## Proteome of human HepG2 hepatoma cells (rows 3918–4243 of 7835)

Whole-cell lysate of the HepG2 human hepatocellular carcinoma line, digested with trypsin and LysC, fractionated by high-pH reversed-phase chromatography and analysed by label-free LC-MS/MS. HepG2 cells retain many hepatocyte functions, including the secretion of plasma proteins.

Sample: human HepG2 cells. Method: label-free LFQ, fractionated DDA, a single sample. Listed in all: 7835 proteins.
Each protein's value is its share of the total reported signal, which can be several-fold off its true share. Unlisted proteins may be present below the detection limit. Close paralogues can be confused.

3918. Ran-binding protein 10 (RANBP10): 18 ppm
3919. Phosphorylase b kinase gamma catalytic chain, liver/testis isoform (PHKG2): 18 ppm
3920. DET1- and DDB1-associated protein 1 (DDA1): 18 ppm
3921. CCR4-NOT transcription complex subunit 7 (CNOT7): 18 ppm
3922. Protein lifeguard 3 (TMBIM1): 18 ppm
3923. D-2-hydroxyglutarate dehydrogenase, mitochondrial (D2HGDH): 18 ppm
3924. Choline/ethanolaminephosphotransferase 1 (CEPT1): 18 ppm
3925. Glutamine-dependent NAD(+) synthetase (NADSYN1): 18 ppm
3926. DNA-3-methyladenine glycosylase (MPG): 18 ppm
3927. E3 ubiquitin-protein ligase UBR1 (UBR1): 18 ppm
3928. WW domain binding protein 2 (WBP2): 18 ppm
3929. TP53-regulated inhibitor of apoptosis 1 (TRIAP1): 18 ppm
3930. mRNA-capping enzyme (RNGTT): 18 ppm
3931. Integrator complex subunit 2 (INTS2): 18 ppm
3932. DENN domain-containing protein 10 (DENND10/DENND10P1): 18 ppm
3933. Double-stranded RNA-binding protein Staufen homolog 2 (STAU2): 18 ppm
3934. Arfaptin-2 (ARFIP2): 18 ppm
3935. Oxysterol-binding protein-related protein 11 (OSBPL11): 18 ppm
3936. U6 snRNA-associated Sm-like protein LSm1 (LSM1): 18 ppm
3937. Agrin (AGRN): 18 ppm
3938. ADP-ribosylation factor-like protein 2 (ARL2): 18 ppm
3939. Serine/threonine-protein kinase RIO1 (RIOK1): 18 ppm
3940. Probable D-lactate dehydrogenase, mitochondrial (LDHD): 18 ppm
3941. Equilibrative nucleoside transporter 1 (SLC29A1): 18 ppm
3942. SLC30A9: 18 ppm
3943. Ubiquitin-like-conjugating enzyme ATG3 (ATG3): 18 ppm
3944. Lysosomal acid glucosylceramidase (GBA1): 18 ppm
3945. Endoplasmic reticulum-Golgi intermediate compartment protein 2 (ERGIC2): 18 ppm
3946. Centromere protein C (CENPC): 18 ppm
3947. UbiA prenyltransferase domain-containing protein 1 (UBIAD1): 18 ppm
3948. Beta-1,4-glucuronyltransferase 1 (B4GAT1): 18 ppm
3949. N-acetylgalactosamine kinase (GALK2): 18 ppm
3950. Retinoblastoma-binding protein 5 (RBBP5): 18 ppm
3951. Claudin-1 (CLDN1): 18 ppm
3952. Pleckstrin homology domain-containing family A member 7 (PLEKHA7): 18 ppm
3953. Hepatocyte nuclear factor 1-alpha (HNF1A): 18 ppm
3954. CKLF-like MARVEL transmembrane domain-containing protein 3 (CMTM3): 18 ppm
3955. E3 ubiquitin-protein ligase MARCHF5 (MARCHF5): 17 ppm
3956. RNA polymerase II subunit A C-terminal domain phosphatase SSU72 (SSU72): 17 ppm
3957. Pantothenate kinase 2, mitochondrial (PANK2): 17 ppm
3958. 5'-3' exoribonuclease 1 (XRN1): 17 ppm
3959. Transcriptional regulator protein Pur-beta (PURB): 17 ppm
3960. Epsin-1 (EPN1): 17 ppm
3961. TOM1-like protein 1 (TOM1L1): 17 ppm
3962. Bcl-2 homologous antagonist/killer (BAK1): 17 ppm
3963. Neogenin (NEO1): 17 ppm
3964. Receptor-interacting serine/threonine-protein kinase 1 (RIPK1): 17 ppm
3965. E3 ubiquitin-protein ligase makorin-2 (MKRN2): 17 ppm
3966. Metal transporter CNNM4 (CNNM4): 17 ppm
3967. Protein spinster homolog 1 (SPNS1): 17 ppm
3968. Disintegrin and metalloproteinase domain-containing protein 9 (ADAM9): 17 ppm
3969. Synergin gamma (SYNRG): 17 ppm
3970. Son of sevenless homolog 1 (SOS1): 17 ppm
3971. Interferon regulatory factor 3a (IRF3): 17 ppm
3972. Protein FAM171A1 (FAM171A1): 17 ppm
3973. ATP synthase subunit s, mitochondrial (DMAC2L): 17 ppm
3974. Myeloid differentiation primary response protein MyD88 (MYD88): 17 ppm
3975. Endonuclease domain-containing 1 protein (ENDOD1): 17 ppm
3976. Protein PAXX (PAXX): 17 ppm
3977. N(6)-adenosine-methyltransferase non-catalytic subunit METTL14 (METTL14): 17 ppm
3978. E3 ubiquitin-protein ligase ZFP91 (ZFP91): 17 ppm
3979. Pre-mRNA-splicing factor 38B (PRPF38B): 17 ppm
3980. Interleukin-6 receptor subunit beta (IL6ST): 17 ppm
3981. E3 SUMO-protein ligase ZNF451 (ZNF451): 17 ppm
3982. Protein canopy homolog 4 (CNPY4): 17 ppm
3983. Caspase-6 (CASP6): 17 ppm
3984. Polycomb protein SUZ12 (SUZ12): 17 ppm
3985. Ras-related protein Rap-1A (RAP1A): 17 ppm
3986. Alpha-globin transcription factor CP2 (TFCP2): 17 ppm
3987. Insulin receptor substrate 1 (IRS1): 17 ppm
3988. ATP-dependent (S)-NAD(P)H-hydrate dehydratase (NAXD): 17 ppm
3989. Protein FAM234A (FAM234A): 17 ppm
3990. Zinc finger protein 219 (ZNF219): 17 ppm
3991. MTOR-associated protein MEAK7 (MEAK7): 17 ppm
3992. Neurabin-1 (PPP1R9A): 17 ppm
3993. IFITM2 protein (IFITM2): 17 ppm
3994. Immediate early response 3-interacting protein 1 (IER3IP1): 17 ppm
3995. Iron-sulfur cluster co-chaperone protein HscB (HSCB): 17 ppm
3996. Nuclear transcription factor Y subunit gamma (NFYC): 17 ppm
3997. RAD50-interacting protein 1 (RINT1): 17 ppm
3998. Phosphorylated adapter RNA export protein (PHAX): 17 ppm
3999. FAD synthase (FLAD1): 17 ppm
4000. Anoctamin-10 (ANO10): 17 ppm
4001. Kinesin-like protein KIF3B (KIF3B): 17 ppm
4002. Glucose-6-phosphate exchanger SLC37A4 (SLC37A4): 17 ppm
4003. Signal transducer and activator of transcription 5A (STAT5A): 17 ppm
4004. Prostaglandin reductase 3 (PTGR3): 17 ppm
4005. PDZ domain-containing protein GIPC2 (GIPC2): 17 ppm
4006. Centrosomal protein of 295 kDa (CEP295): 17 ppm
4007. ER degradation-enhancing alpha-mannosidase-like protein 3 (EDEM3): 17 ppm
4008. DENN domain-containing protein 4C (DENND4C): 17 ppm
4009. Coilin (COIL): 17 ppm
4010. ARF GTPase-activating protein GIT1 (GIT1): 17 ppm
4011. Microtubule-associated tumor suppressor 1 (MTUS1): 17 ppm
4012. Protein Hikeshi (HIKESHI): 17 ppm
4013. eIF-2-alpha kinase GCN2 (EIF2AK4): 17 ppm
4014. A-kinase anchor protein 17A (AKAP17A): 17 ppm
4015. Glutamyl-tRNA(Gln) amidotransferase subunit A, mitochondrial (QRSL1): 17 ppm
4016. Tubulin beta-6 chain (TUBB6): 17 ppm
4017. Breast cancer anti-estrogen resistance protein 1 (BCAR1): 17 ppm
4018. Probable tRNA(His) guanylyltransferase (THG1L): 17 ppm
4019. Protein unc-119 homolog B (UNC119B): 17 ppm
4020. Volume-regulated anion channel subunit LRRC8A (LRRC8A): 17 ppm
4021. Anaphase-promoting complex subunit 2 (ANAPC2): 17 ppm
4022. Protein FAM83H (FAM83H): 17 ppm
4023. VPS11: 17 ppm
4024. 18S rRNA (guanine-N(7))-methyltransferase (BUD23): 17 ppm
4025. Transmembrane protein 209 (TMEM209): 17 ppm
4026. Ras-related GTP-binding protein C (RRAGC/RRAGD): 17 ppm
4027. Protein ENL (MLLT1): 17 ppm
4028. DNA-directed RNA polymerase III subunit RPC6 (POLR3F): 17 ppm
4029. E3 ubiquitin-protein ligase LRSAM1 (LRSAM1): 17 ppm
4030. Very low-density lipoprotein receptor (VLDLR): 17 ppm
4031. Ras-related GTP-binding protein A (RRAGA): 17 ppm
4032. Mitochondrial assembly of ribosomal large subunit protein 1 (MALSU1): 17 ppm
4033. Zinc finger protein 830 (ZNF830): 17 ppm
4034. 3-oxoacyl-[acyl-carrier-protein] synthase, mitochondrial (OXSM): 17 ppm
4035. NF-kappa-B essential modulator (IKBKG): 17 ppm
4036. All trans-polyprenyl-diphosphate synthase PDSS2 (PDSS2): 17 ppm
4037. Carboxypeptidase E (CPE): 17 ppm
4038. RanBP2-like and GRIP domain-containing protein 3 (RGPD3): 17 ppm
4039. Phosphatidylinositol 3,4,5-trisphosphate 5-phosphatase 2 (INPPL1): 17 ppm
4040. Interferon-related developmental regulator 1 (IFRD1): 17 ppm
4041. Histone PARylation factor 1 (HPF1): 16 ppm
4042. Protein phosphatase 1 regulatory subunit 14B (PPP1R14B): 16 ppm
4043. Transgelin (TAGLN): 16 ppm
4044. Sec1 family domain-containing protein 2 (SCFD2): 16 ppm
4045. Evolutionarily conserved signaling intermediate in Toll pathway, mitochondrial (ECSIT): 16 ppm
4046. Myotubularin-related protein 5 (SBF1): 16 ppm
4047. CCR4-NOT transcription complex subunit 11 (CNOT11): 16 ppm
4048. Cullin-7 (CUL7): 16 ppm
4049. Caspase-7 (CASP7): 16 ppm
4050. Phosphorylase b kinase regulatory subunit alpha, liver isoform (PHKA2): 16 ppm
4051. Cyclic GMP-AMP phosphodiesterase SMPDL3A (SMPDL3A): 16 ppm
4052. Retinol dehydrogenase 10 (RDH10): 16 ppm
4053. Serine palmitoyltransferase 2 (SPTLC2): 16 ppm
4054. Rhotekin (RTKN): 16 ppm
4055. Signal transducer and activator of transcription 2 (STAT2): 16 ppm
4056. Mitochondrial coenzyme A diphosphatase NUDT8 (NUDT8): 16 ppm
4057. SWI/SNF-related matrix-associated actin-dependent regulator of chromatin subfamily A member 2 (SMARCA2): 16 ppm
4058. Phosphorylase b kinase regulatory subunit alpha, skeletal muscle isoform (PHKA1): 16 ppm
4059. Golgi pH regulator B (GPR89B/GPR89A): 16 ppm
4060. Zinc finger protein 346 (ZNF346): 16 ppm
4061. E3 ubiquitin-protein ligase CBL (CBL): 16 ppm
4062. Glutathione peroxidase 2 (GPX2): 16 ppm
4063. Leydig cell tumor 10 kDa protein homolog (C19orf53): 16 ppm
4064. Dipeptidase 1 (DPEP1): 16 ppm
4065. Dystrophin (DMD): 16 ppm
4066. Retinoid-inducible serine carboxypeptidase (SCPEP1): 16 ppm
4067. Beta-adducin (ADD2): 16 ppm
4068. WD repeat-containing protein 91 (WDR91): 16 ppm
4069. Ribosome-releasing factor 2, mitochondrial (GFM2): 16 ppm
4070. Histone-lysine N-methyltransferase EHMT1 (EHMT1): 16 ppm
4071. Golgin subfamily A member 1 (GOLGA1): 16 ppm
4072. Inositol polyphosphate 1-phosphatase (INPP1): 16 ppm
4073. Pseudouridylate synthase TRUB2, mitochondrial (TRUB2): 16 ppm
4074. Histidine--tRNA ligase, mitochondrial (HARS2): 16 ppm
4075. Sentrin-specific protease 3 (SENP3): 16 ppm
4076. Peroxisomal acyl-coenzyme A oxidase 2 (ACOX2): 16 ppm
4077. 1-phosphatidylinositol 4,5-bisphosphate phosphodiesterase delta-3 (PLCD3): 16 ppm
4078. Mechanosensitive cation channel TMEM63B (TMEM63B): 16 ppm
4079. Alpha-1-acid glycoprotein 2 (ORM2): 16 ppm
4080. BRISC and BRCA1-A complex member 2 (BABAM2): 16 ppm
4081. ATP synthase mitochondrial F1 complex assembly factor 2 (ATPAF2): 16 ppm
4082. HEAT repeat-containing protein 5B (HEATR5B): 16 ppm
4083. BRCA1-A complex subunit RAP80 (UIMC1): 16 ppm
4084. Ras-related protein Rab-5B (RAB5B): 16 ppm
4085. RNA-binding protein 47 (RBM47): 16 ppm
4086. HEAT repeat-containing protein 3 (HEATR3): 16 ppm
4087. Caspase recruitment domain-containing protein 19 (CARD19): 16 ppm
4088. Phosphatidylserine lipase ABHD16A (ABHD16A): 16 ppm
4089. Protein HGH1 homolog (HGH1): 16 ppm
4090. BUD13 homolog (BUD13): 16 ppm
4091. Keratin, type I cytoskeletal 23 (KRT23): 16 ppm
4092. Coiled-coil domain-containing protein 117 (CCDC117): 16 ppm
4093. Cyclin-dependent kinase 7 (CDK7): 16 ppm
4094. Methyl-CpG-binding domain protein 2 (MBD2): 16 ppm
4095. Gem-associated protein 6 (GEMIN6): 16 ppm
4096. Ubiquitin carboxyl-terminal hydrolase 48 (USP48): 16 ppm
4097. Sentrin-specific protease 7 (SENP7): 16 ppm
4098. DNA-directed RNA polymerase II subunit RPB4 (POLR2D): 16 ppm
4099. Laminin subunit alpha-1 (LAMA1): 16 ppm
4100. 6-phosphofructo-2-kinase/fructose-2,6-bisphosphatase 2 (PFKFB2): 16 ppm
4101. Transmembrane protein 41A (TMEM41A): 16 ppm
4102. Regulator of nonsense transcripts 3B (UPF3B): 16 ppm
4103. Reticulophagy regulator 2 (RETREG2): 16 ppm
4104. Chondroitin sulfate synthase 2 (CHPF): 16 ppm
4105. Coiled-coil-helix-coiled-coil-helix domain-containing protein 2 (CHCHD2/CHCHD2P9): 16 ppm
4106. TELO2-interacting protein 1 homolog (TTI1): 16 ppm
4107. Chromodomain-helicase-DNA-binding protein 7 (CHD7): 16 ppm
4108. Receptor tyrosine-protein kinase erbB-2 (ERBB2): 16 ppm
4109. tRNA N(3)-cytidine methyltransferase METTL8, mitochondrial (METTL8): 16 ppm
4110. Chromodomain-helicase-DNA-binding protein 6 (CHD6): 16 ppm
4111. Activating signal cointegrator 1 complex subunit 1 (ASCC1): 16 ppm
4112. RelA-associated inhibitor (PPP1R13L): 16 ppm
4113. Torsin-1A (TOR1A): 16 ppm
4114. Cyclin-H (CCNH): 16 ppm
4115. Ran-binding protein 9 (RANBP9): 16 ppm
4116. HEAT repeat-containing protein 6 (HEATR6): 16 ppm
4117. DCN1-like protein 3 (DCUN1D3): 16 ppm
4118. Syntaxin-12 (STX12): 16 ppm
4119. ERI1 exoribonuclease 3 (ERI3): 16 ppm
4120. Sorbin and SH3 domain-containing protein 2 (SORBS2): 16 ppm
4121. Ribonuclease P protein subunit p38 (RPP38): 16 ppm
4122. R3H domain-containing protein 1 (R3HDM1): 16 ppm
4123. SNARE-associated protein Snapin (SNAPIN): 16 ppm
4124. Zinc transporter ZIP6 (SLC39A6): 16 ppm
4125. SLAIN motif-containing protein 2 (SLAIN2): 16 ppm
4126. ATP-binding cassette sub-family B member 6 (ABCB6): 16 ppm
4127. Conserved oligomeric Golgi complex subunit 8 (COG8): 15 ppm
4128. Caspase-8 (CASP8): 15 ppm
4129. Uncharacterized protein KIAA1143 (KIAA1143): 15 ppm
4130. Complexin-2 (CPLX2): 15 ppm
4131. Protein Njmu-R1 (C17orf75): 15 ppm
4132. Anaphase-promoting complex subunit 5 (ANAPC5): 15 ppm
4133. Transmembrane protein 41B (TMEM41B): 15 ppm
4134. Threonine synthase-like 1 (THNSL1): 15 ppm
4135. 2-oxoadipate dehydrogenase complex component E1 (DHTKD1): 15 ppm
4136. Arylsulfatase A (ARSA): 15 ppm
4137. Thyroid transcription factor 1-associated protein 26 (CCDC59): 15 ppm
4138. Small ribosomal subunit protein uS11m (MRPS11): 15 ppm
4139. Protein disulfide isomerase CRELD2 (CRELD2): 15 ppm
4140. SLAIN motif-containing protein 1 (SLAIN1): 15 ppm
4141. PALM2 and AKAP2 fusion (PALM2AKAP2): 15 ppm
4142. MAX gene-associated protein (MGA): 15 ppm
4143. Signal-induced proliferation-associated 1-like protein 3 (SIPA1L3): 15 ppm
4144. Leucine zipper transcription factor-like protein 1 (LZTFL1): 15 ppm
4145. ER membrane protein complex subunit 4 (EMC4): 15 ppm
4146. Intron Large complex component GCFC2 (GCFC2): 15 ppm
4147. Protein C-mannosyl-transferase DPY19L1 (DPY19L1): 15 ppm
4148. [Pyruvate dehydrogenase [acetyl-transferring]]-phosphatase 1, mitochondrial (PDP1): 15 ppm
4149. Forkhead box protein K2 (FOXK2): 15 ppm
4150. Retinol-binding protein 1 (RBP1): 15 ppm
4151. Cyclin-dependent kinase 4 (CDK4): 15 ppm
4152. Nicotinamide/nicotinic acid mononucleotide adenylyltransferase 1 (NMNAT1): 15 ppm
4153. Epidermal growth factor receptor kinase substrate 8-like protein 3 (EPS8L3): 15 ppm
4154. Heat shock factor-binding protein 1 (HSBP1): 15 ppm
4155. Telomerase-binding protein EST1A (SMG6): 15 ppm
4156. cDNA FLJ56828, highly similar to Adapter-relatedprotein complex 1 beta-1 subunit (B4DS79): 15 ppm
4157. General transcription factor IIH subunit 2 (GTF2H2/GTF2H2C): 15 ppm
4158. Aromatic-L-amino-acid decarboxylase (DDC): 15 ppm
4159. Mitogen-activated protein kinase kinase kinase kinase 3 (MAP4K3): 15 ppm
4160. Iron-responsive element-binding protein 2 (IREB2): 15 ppm
4161. Integrator complex subunit 14 (INTS14): 15 ppm
4162. Interleukin-1 receptor accessory protein (IL1RAP): 15 ppm
4163. Pyruvate kinase PKLR (PKLR): 15 ppm
4164. tRNA (34-2'-O)-methyltransferase regulator WDR6 (WDR6): 15 ppm
4165. Cystatin-C (CST3): 15 ppm
4166. Probable helicase with zinc finger domain (HELZ): 15 ppm
4167. Histone-lysine N-methyltransferase 2D (KMT2D): 15 ppm
4168. Annexin A8-like protein 1 (ANXA8L1): 15 ppm
4169. Phosphatidate phosphatase LPIN2 (LPIN2): 15 ppm
4170. Trimethyllysine dioxygenase, mitochondrial (TMLHE): 15 ppm
4171. Mediator of RNA polymerase II transcription subunit 14 (MED14): 15 ppm
4172. Ribonuclease P protein subunit p30 (RPP30): 15 ppm
4173. Protein KTI12 homolog (KTI12): 15 ppm
4174. Protocadherin Fat 1 (FAT1): 15 ppm
4175. Alpha-1,6-mannosyl-glycoprotein 2-beta-N-acetylglucosaminyltransferase (MGAT2): 15 ppm
4176. Trafficking protein particle complex subunit 12 (TRAPPC12): 15 ppm
4177. Glucocorticoid receptor (NR3C1): 15 ppm
4178. SURP and G-patch domain-containing protein 1 (SUGP1): 15 ppm
4179. Oxysterol-binding protein-related protein 3 (OSBPL3): 15 ppm
4180. Lymphokine-activated killer T-cell-originated protein kinase (PBK): 15 ppm
4181. E3 ubiquitin-protein ligase RNF126 (RNF126): 15 ppm
4182. COMM domain-containing protein 8 (COMMD8): 15 ppm
4183. Acyl-CoA (8-3)-desaturase (FADS1): 15 ppm
4184. Myeloid-associated differentiation marker (MYADM): 15 ppm
4185. Anion exchange protein (SLC4A7): 15 ppm
4186. Dehydrogenase/reductase SDR family member 7B (DHRS7B): 15 ppm
4187. Arsenite methyltransferase (AS3MT): 15 ppm
4188. Large ribosomal subunit protein uL10m (MRPL10): 15 ppm
4189. F-BAR and double SH3 domains protein 2 (FCHSD2): 15 ppm
4190. Zinc finger FYVE domain-containing protein 16 (ZFYVE16): 15 ppm
4191. Peptidyl-tRNA hydrolase (PTRH1): 15 ppm
4192. Galactose-1-phosphate uridylyltransferase (GALT): 15 ppm
4193. 1-phosphatidylinositol 3-phosphate 5-kinase (PIKFYVE): 15 ppm
4194. Coiled-coil domain-containing protein 137 (CCDC137): 15 ppm
4195. COMM domain-containing protein 10 (COMMD10): 15 ppm
4196. Sideroflexin-2 (SFXN2): 15 ppm
4197. Neugrin (NGRN): 15 ppm
4198. Heat shock factor protein 1 (HSF1): 15 ppm
4199. Selenide, water dikinase 2 (SEPHS2): 15 ppm
4200. Protein strawberry notch homolog 1 (SBNO1): 15 ppm
4201. KH domain-containing, RNA-binding, signal transduction-associated protein 3 (KHDRBS3): 15 ppm
4202. Target of rapamycin complex subunit LST8 (MLST8): 15 ppm
4203. Armadillo-like helical domain-containing protein 3 (ARMH3): 15 ppm
4204. DNA polymerase beta (POLB): 15 ppm
4205. Heat shock-related 70 kDa protein 2 (HSPA2): 15 ppm
4206. Riboflavin kinase (RFK): 15 ppm
4207. DNA-directed RNA polymerase III subunit RPC3 (POLR3C): 15 ppm
4208. Syntaxin-binding protein 6 (STXBP6): 15 ppm
4209. Proline-rich AKT1 substrate 1 (AKT1S1): 15 ppm
4210. Vesicle transport through interaction with t-SNAREs homolog 1A (VTI1A): 15 ppm
4211. Myocardin-related transcription factor B (MRTFB): 15 ppm
4212. M-phase phosphoprotein 8 (MPHOSPH8): 15 ppm
4213. Small ribosomal subunit protein bS18m (MRPS18C): 15 ppm
4214. DNA primase large subunit (PRIM2): 15 ppm
4215. Glutamine amidotransferase-like class 1 domain-containing protein 1 (GATD1): 15 ppm
4216. Lysine-specific demethylase 2A (KDM2A): 15 ppm
4217. Rab11 family-interacting protein 1 (RAB11FIP1): 15 ppm
4218. Mitochondrial import inner membrane translocase subunit Tim17-B (TIMM17B): 15 ppm
4219. Phosphatidylinositol 3,4,5-trisphosphate 5-phosphatase 1 (INPP5D): 15 ppm
4220. 3-hydroxyanthranilate 3,4-dioxygenase (HAAO): 15 ppm
4221. Plexin-B1 (PLXNB1): 15 ppm
4222. Ribonuclease P protein subunit p25-like protein (RPP25L): 15 ppm
4223. ORM1-like protein 2 (ORMDL2): 15 ppm
4224. Kelch-like protein 14 (KLHL14): 15 ppm
4225. Solute carrier family 12 member 2 (SLC12A2): 15 ppm
4226. Abl interactor 2 (ABI2): 15 ppm
4227. Carboxyl-terminal PDZ ligand of neuronal nitric oxide synthase protein (NOS1AP): 15 ppm
4228. Integrin beta-5 (ITGB5): 15 ppm
4229. Bridge-like lipid transfer protein family member 3A (BLTP3A): 15 ppm
4230. SWI/SNF-related matrix-associated actin-dependent regulator of chromatin subfamily A containing DEAD/H box 1 (SMARCAD1): 15 ppm
4231. Leucine-rich repeat protein SHOC-2 (SHOC2): 15 ppm
4232. Glycogen synthase kinase-3 alpha (GSK3A): 15 ppm
4233. Acylphosphatase-2 (ACYP2): 15 ppm
4234. Erbin (ERBIN): 15 ppm
4235. Kinesin-like protein KIF1C (KIF1C): 14 ppm
4236. Peroxisomal acyl-coenzyme A oxidase 3 (ACOX3): 14 ppm
4237. Vacuolar protein sorting-associated protein 53 homolog (VPS53): 14 ppm
4238. Putative WAS protein family homolog 3 (WASH3P/WASH2P/WASHC1): 14 ppm
4239. Creatine kinase U-type, mitochondrial (CKMT1A): 14 ppm
4240. E3 SUMO-protein ligase NSE2 (NSMCE2): 14 ppm
4241. Calcium-transporting ATPase type 2C member 1 (ATP2C1): 14 ppm
4242. Vitamin K-dependent protein C (PROC): 14 ppm
4243. NudC domain-containing protein 3 (NUDCD3): 14 ppm